Sus scrofa ATAD3A (ATPase family AAA domain containing 3A)

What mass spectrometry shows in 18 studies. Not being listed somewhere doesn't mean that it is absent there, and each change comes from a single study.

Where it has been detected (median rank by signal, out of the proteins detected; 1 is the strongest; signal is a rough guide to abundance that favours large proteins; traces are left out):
  anterior pituitary cells  rank 420 of 6400 (1 study)
  granulosa cells  rank 370 of 3100 (1 study)
  pancreatic ductal organoids  rank 1500 of 8300 (1 study)
  liver  rank 1200 of 5600 (1 study)
  longissimus dorsi muscle  rank 1200 of 5100 (1 study)
  kidney  rank 1000 of 3300 (1 study)
  heart  rank 970 of 2400 (1 study)
  proximal colon  rank 1200 of 3500 (1 study)
  cecum  rank 1200 of 3500 (1 study)
  sperm  rank 900 of 1700 (1 study)
  caudate nucleus  rank 1700 of 5100 (1 study)
  pancreas  rank 2000 of 6500 (2 studies, 1600 to 2400)
  IPEC-J2 cells (Sus scrofa with Salmonella enterica)  rank 1100 of 2100 (1 study)
  heart left ventricle  rank 1600 of 3500 (1 study)
  lung  rank 2400 of 6100 (1 study)
  duodenum  rank 2000 of 3500 (1 study)
  endometrium  rank 2400 of 5100 (1 study)
  peripheral blood mononuclear cells  rank 1900 of 2800 (1 study)
  lung  rank 2600 of 4600 (1 study)
  cerebral cortex  rank 3000 of 4600 (1 study)